# Brachyury-GFP-positive versus reporter-negative cells sorted from mouse gastruloids

Gastruloids from a mouse embryonic stem cell line carrying lineage reporters were dissociated and sorted by flow cytometry. This comparison sets cells expressing GFP from the Brachyury (T) locus, a marker of nascent mesoderm, against cells expressing none of the reporters.

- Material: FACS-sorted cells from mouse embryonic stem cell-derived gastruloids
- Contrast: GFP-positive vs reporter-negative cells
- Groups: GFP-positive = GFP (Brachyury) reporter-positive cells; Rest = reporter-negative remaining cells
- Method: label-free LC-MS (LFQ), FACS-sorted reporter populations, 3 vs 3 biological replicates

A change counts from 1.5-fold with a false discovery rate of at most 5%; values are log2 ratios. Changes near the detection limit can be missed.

Of 4247 proteins tested, 81 were higher and 60 lower in “GFP-positive” than in “Rest”.

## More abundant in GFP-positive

| Symbol | Protein id | Description | Log2 ratio | Same direction in |
| --- | --- | --- | --- | --- |
| Arg1 | Q61176 | Arginase-1 | +5.9 | 3/3 |
| Aldh1a2 | Q62148 | Retinal dehydrogenase 2 | +3.9 | 3/3 |
| Rnf213 | E9Q555 | E3 ubiquitin-protein ligase RNF213 | +2.1 | 3/3 |
| Alox15 | P39654 | Polyunsaturated fatty acid lipoxygenase ALOX15 | +2.1 | 3/3 |
| H2aj/Hist1h2ap/Hist1h2ao/… | Q8R1M2 | Histone H2A.J | +1.9 | 3/3 |
| Clk3 | O35492 | Dual specificity protein kinase CLK3 | +1.8 | 2/2 |
| Mtco1 | P00397 | Cytochrome c oxidase subunit 1 | +1.7 | 3/3 |
| Mov10 | P23249 | Putative helicase MOV-10 | +1.6 | 3/3 |
| Grsf1 | Q8C5Q4 | G-rich sequence factor 1 | +1.3 | 3/3 |
| Aldh1l1 | Q8R0Y6 | Cytosolic 10-formyltetrahydrofolate dehydrogenase | +1.3 | 3/3 |
| Rbp1 | Q00915 | Retinol-binding protein 1 | +1.3 | 3/3 |
| Hsd17b7 | O88736 | 3-keto-steroid reductase/17-beta-hydroxysteroid dehydrogenase 7 | +1.2 | 2/2 |
| Scml2 | Q8BYC8 | Scm polycomb group protein-like 2 | +1.2 | 3/3 |
| Tuba1a | P68369 | Tubulin alpha-1A chain | +1.1 | 3/3 |
| Zscan21 | Q07231 | Zinc finger and SCAN domain-containing protein 21 | +1.1 | 3/3 |
| Snrpe | P62305 | Small nuclear ribonucleoprotein E | +1.1 | 3/3 |
| Psme2 | P97372 | Proteasome activator complex subunit 2 | +1.1 | 3/3 |
| Rfk | Q8CFV9 | Riboflavin kinase | +1.0 | 3/3 |
| Ube2d3 | P61079 | Ubiquitin-conjugating enzyme E2 D3 | +1.0 | 3/3 |
| Trim25 | Q61510 | E3 ubiquitin/ISG15 ligase TRIM25 | +1.0 | 3/3 |
| Hadha | Q8BMS1 | Trifunctional enzyme subunit alpha, mitochondrial | +1.0 | 3/3 |
| Tlk2 | O55047 | Serine/threonine-protein kinase tousled-like 2 | +1.0 | 3/3 |
| Vrtn | Q3SYK4 | Vertnin | +1.0 | 3/3 |
| Ada | P03958 | Adenosine deaminase | +0.9 | 3/3 |
| Psme1 | P97371 | Proteasome activator complex subunit 1 | +0.9 | 3/3 |
| Obsl1 | D3YYU8 | Obscurin-like protein 1 | +0.9 | 3/3 |
| Ndufab1 | Q9CR21 | Acyl carrier protein, mitochondrial | +0.9 | 3/3 |
| Man2a1 | P27046 | Alpha-mannosidase 2 | +0.9 | 3/3 |
| Acad10 | Q8K370 | Acyl-CoA dehydrogenase family member 10 | +0.9 | 3/3 |
| Lhpp | Q9D7I5 | Phospholysine phosphohistidine inorganic pyrophosphate phosphatase | +0.9 | 3/3 |
| Usp26 | Q99MX1 | Ubiquitin carboxyl-terminal hydrolase 26 | +0.9 | 3/3 |
| Hadhb | Q99JY0 | Trifunctional enzyme subunit beta, mitochondrial | +0.9 | 3/3 |
| Capg | P24452 | Macrophage-capping protein | +0.9 | 3/3 |
| Dock11 | A2AF47 | Dedicator of cytokinesis protein 11 | +0.9 | 3/3 |
| Tcaf1 | Q8BNE1 | TRPM8 channel-associated factor 1 | +0.8 | 3/3 |
| Dpy30 | Q99LT0 | Protein dpy-30 homolog | +0.8 | 3/3 |
| Brcc3 | P46737 | Lys-63-specific deubiquitinase BRCC36 | +0.8 | 3/3 |
| Rab8b | P61028 | Ras-related protein Rab-8B | +0.8 | 3/3 |
| Ldhb | P16125 | L-lactate dehydrogenase B chain | +0.8 | 3/3 |
| Tor3a | Q9ER38 | Torsin-3A | +0.8 | 3/3 |
| Aldh2 | P47738 | Aldehyde dehydrogenase, mitochondrial | +0.8 | 3/3 |
| Pofut2 | Q8VHI3 | GDP-fucose protein O-fucosyltransferase 2 | +0.8 | 3/3 |
| Hint1 | P70349 | Adenosine 5'-monophosphoramidase HINT1 | +0.8 | 3/3 |
| Arid3b | Q9Z1N7 | AT-rich interactive domain-containing protein 3B | +0.8 | 3/3 |
| Lrp1 | Q91ZX7 | Prolow-density lipoprotein receptor-related protein 1 | +0.8 | 3/3 |
| Crot | Q9DC50 | Peroxisomal carnitine O-octanoyltransferase | +0.8 | 3/3 |
| Itpr1 | P11881 | Inositol 1,4,5-trisphosphate-gated calcium channel ITPR1 | +0.8 | 3/3 |
| Rps15 | P62843 | Small ribosomal subunit protein uS19 | +0.8 | 3/3 |
| Mgat1 | P27808 | Alpha-1,3-mannosyl-glycoprotein 2-beta-N-acetylglucosaminyltransferase | +0.7 | 3/3 |
| Vwa5a | Q99KC8 | von Willebrand factor A domain-containing protein 5A | +0.7 | 3/3 |
| Gnpnat1 | Q9JK38 | Glucosamine 6-phosphate N-acetyltransferase | +0.7 | 3/3 |
| Glb1 | P23780 | Beta-galactosidase | +0.7 | 3/3 |
| Appl1 | Q8K3H0 | DCC-interacting protein 13-alpha | +0.7 | 3/3 |
| Fryl | F8VQ05 | FRY like transcription coactivator | +0.7 | 3/3 |
| Supt4h1b/Supt4h1a | Q9Z199 | Transcription elongation factor SPT4-B | +0.7 | 2/2 |
| Castor1 | Q9CWQ8 | Cytosolic arginine sensor for mTORC1 subunit 1 | +0.7 | 3/3 |
| Casp6 | O08738 | Caspase-6 | +0.7 | 3/3 |
| Ptk7 | Q8BKG3 | Inactive tyrosine-protein kinase 7 | +0.7 | 3/3 |
| Mpi | Q924M7 | Mannose-6-phosphate isomerase | +0.7 | 3/3 |
| Echdc2 | Q3TLP5 | Enoyl-CoA hydratase domain-containing protein 2, mitochondrial | +0.7 | 3/3 |
| Mfge8 | P21956 | Lactadherin | +0.7 | 3/3 |
| Fbxw8 | Q8BIA4 | F-box/WD repeat-containing protein 8 | +0.7 | 3/3 |
| Anxa5 | P48036 | Annexin A5 | +0.7 | 3/3 |
| Cbr3 | Q8K354 | Carbonyl reductase [NADPH] 3 | +0.7 | 3/3 |
| Cdipt | Q8VDP6 | CDP-diacylglycerol--inositol 3-phosphatidyltransferase | +0.7 | 3/3 |
| Fah | P35505 | Fumarylacetoacetase | +0.6 | 3/3 |
| Atp5mk | Q78IK2 | ATP synthase F(0) complex subunit k, mitochondrial | +0.6 | 3/3 |
| QNG1 | G3X8U3 | Queuosine 5'-phosphate N-glycosylase/hydrolase | +0.6 | 3/3 |
| Nfkb1 | P25799 | Nuclear factor NF-kappa-B p105 subunit | +0.6 | 3/3 |
| Cgn | P59242 | Cingulin | +0.6 | 3/3 |
| mt-Nd2 | P03893 | NADH-ubiquinone oxidoreductase chain 2 | +0.6 | 2/2 |
| Cyb5a | P56395 | Cytochrome b5 | +0.6 | 3/3 |
| Ccdc91 | Q9D8L5 | Coiled-coil domain-containing protein 91 | +0.6 | 3/3 |
| Peg10 | Q7TN75 | Retrotransposon-derived protein PEG10 | +0.6 | 3/3 |
| Sar1b | Q9CQC9 | Small COPII coat GTPase SAR1B | +0.6 | 3/3 |
| Rpl37a | P61514 | Large ribosomal subunit protein eL43 | +0.6 | 3/3 |
| Bak1 | O08734 | Bcl-2 homologous antagonist/killer | +0.6 | 3/3 |
| Ptpa | P58389 | Serine/threonine-protein phosphatase 2A activator | +0.6 | 3/3 |
| Hadh | Q61425 | Hydroxyacyl-coenzyme A dehydrogenase, mitochondrial | +0.6 | 3/3 |
| Uap1l1 | Q3TW96 | UDP-N-acetylhexosamine pyrophosphorylase-like protein 1 | +0.6 | 3/3 |
| Nip7 | Q9CXK8 | 60S ribosome subunit biogenesis protein NIP7 homolog | +0.6 | 3/3 |

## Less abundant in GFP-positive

| Gene name | Protein id | Description | Log2 ratio | Same direction in |
| --- | --- | --- | --- | --- |
| Tdh | Q8K3F7 | L-threonine 3-dehydrogenase, mitochondrial | -3.1 | 3/3 |
| Crabp1 | P62965 | Cellular retinoic acid-binding protein 1 | -3.0 | 3/3 |
| Fabp7 | P51880 | Fatty acid-binding protein, brain | -1.9 | 3/3 |
| Hspb1 | P14602 | Heat shock protein beta-1 | -1.4 | 3/3 |
| Med28 | Q920D3 | Mediator of RNA polymerase II transcription subunit 28 | -1.2 | 2/2 |
| Sox3 | P53784 | Transcription factor SOX-3 | -1.2 | 3/3 |
| Dbp | Q60925 | D site-binding protein | -1.2 | 3/3 |
| Gabarapl2 | P60521 | Gamma-aminobutyric acid receptor-associated protein-like 2 | -1.2 | 2/2 |
| Grb7 | Q03160 | Growth factor receptor-bound protein 7 | -1.0 | 3/3 |
| Tipin | Q91WA1 | TIMELESS-interacting protein | -1.0 | 3/3 |
| Rassf2 | Q8BMS9 | Ras association domain-containing protein 2 | -1.0 | 3/3 |
| Eml1 | Q05BC3 | Echinoderm microtubule-associated protein-like 1 | -1.0 | 3/3 |
| Actr8 | Q8R2S9 | Actin-related protein 8 | -1.0 | 3/3 |
| Rbm12b2/Rbm12b1 | Q66JV4 | RNA-binding protein 12B-B | -1.0 | 3/3 |
| Znf462 | B1AWL2 | Zinc finger protein 462 | -1.0 | 3/3 |
| Crabp2 | P22935 | Cellular retinoic acid-binding protein 2 | -0.9 | 3/3 |
| Lsm1 | Q8VC85 | U6 snRNA-associated Sm-like protein LSm1 | -0.9 | 3/3 |
| Tfe3 | Q64092 | Transcription factor E3 | -0.9 | 3/3 |
| Hspa4l | P48722 | Heat shock 70 kDa protein 4L | -0.9 | 3/3 |
| Rps28 | P62858 | Small ribosomal subunit protein eS28 | -0.9 | 3/3 |
| Sox2 | P48432 | Transcription factor SOX-2 | -0.9 | 3/3 |
| Sdf2l1 | Q9ESP1 | Stromal cell-derived factor 2-like protein 1 | -0.8 | 3/3 |
| E2f4 | Q8R0K9 | Transcription factor E2F4 | -0.8 | 3/3 |
| Ndufaf2 | Q59J78 | NADH dehydrogenase [ubiquinone] 1 alpha subcomplex assembly factor 2 | -0.8 | 2/2 |
| Ubac1 | Q8VDI7 | Ubiquitin-associated domain-containing protein 1 | -0.8 | 2/2 |
| Meaf6 | Q2VPQ9 | Chromatin modification-related protein MEAF6 | -0.8 | 2/2 |
| Mest | Q07646 | Mesoderm-specific transcript protein | -0.8 | 3/3 |
| Bri3bp | Q8BXV2 | BRI3-binding protein | -0.8 | 3/3 |
| Gja1 | P23242 | Gap junction alpha-1 protein | -0.8 | 3/3 |
| Map1b | P14873 | Microtubule-associated protein 1B | -0.7 | 3/3 |
| Gtf2a1 | Q99PM3 | Transcription initiation factor IIA subunit 1 | -0.7 | 3/3 |
| Rtn1 | Q8K0T0 | Reticulon-1 | -0.7 | 3/3 |
| Mettl14 | Q3UIK4 | N(6)-adenosine-methyltransferase non-catalytic subunit METTL14 | -0.7 | 2/2 |
| Lima1 | Q9ERG0 | LIM domain and actin-binding protein 1 | -0.7 | 3/3 |
| Fabp5 | Q05816 | Fatty acid-binding protein 5 | -0.7 | 3/3 |
| Sec61g | P60060 | Protein transport protein Sec61 subunit gamma | -0.7 | 3/3 |
| Hmgn5 | Q9JL35 | High mobility group nucleosome-binding domain-containing protein 5 | -0.7 | 3/3 |
| Cdc42ep4 | Q9JM96 | Cdc42 effector protein 4 | -0.7 | 3/3 |
| Ssr1 | Q9CY50 | Translocon-associated protein subunit alpha | -0.7 | 3/3 |
| Tma16 | Q9CR02 | Translation machinery-associated protein 16 | -0.7 | 3/3 |
| Akap12 | Q9WTQ5 | A-kinase anchor protein 12 | -0.7 | 3/3 |
| Fam76b | Q80XP8 | Protein FAM76B | -0.7 | 3/3 |
| Lrp2 | A2ARV4 | Low-density lipoprotein receptor-related protein 2 | -0.7 | 3/3 |
| Jpt2 | Q6PGH2 | Jupiter microtubule associated homolog 2 | -0.7 | 3/3 |
| Sall2 | Q9QX96 | Sal-like protein 2 | -0.7 | 3/3 |
| Hoxb9 | P20615 | Homeobox protein Hox-B9 | -0.7 | 3/3 |
| Ckb | Q04447 | Creatine kinase B-type | -0.7 | 3/3 |
| Baz1a | O88379 | Bromodomain adjacent to zinc finger domain protein 1A | -0.7 | 3/3 |
| Igf2bp2 | Q5SF07 | Insulin-like growth factor 2 mRNA-binding protein 2 | -0.7 | 3/3 |
| Scaf4 | Q7TSH6 | SR-related and CTD-associated factor 4 | -0.7 | 3/3 |
| Hmga2 | P52927 | High mobility group protein HMGI-C | -0.6 | 3/3 |
| Tbca | P48428 | Tubulin-specific chaperone A | -0.6 | 3/3 |
| Zeb2 | Q9R0G7 | Zinc finger E-box-binding homeobox 2 | -0.6 | 3/3 |
| Cdh2 | P15116 | Cadherin-2 | -0.6 | 3/3 |
| Ca3 | P16015 | Carbonic anhydrase 3 | -0.6 | 3/3 |
| Syne2 | Q6ZWQ0 | Nesprin-2 | -0.6 | 3/3 |
| Zdbf2 | Q5SS00 | DBF4-type zinc finger-containing protein 2 homolog | -0.6 | 3/3 |
| Sh3bgrl | Q9JJU8 | Adapter Sh3bgrl | -0.6 | 3/3 |
| Ccdc124 | Q9D8X2 | Coiled-coil domain-containing protein 124 | -0.6 | 3/3 |
| Cds2 | Q99L43 | Phosphatidate cytidylyltransferase 2 | -0.6 | 3/3 |

Arginase-1 and Aldh1a2, the retinoic acid-synthesising enzyme of paraxial mesoderm, are higher in the Brachyury-GFP cells. Neural-associated Sox2, Sox3, Crabp1 and Fabp7 are lower. Differences are modest overall, and much of the contrast reflects the neural-like character of reporter-negative cells, which other reporter-positive populations share.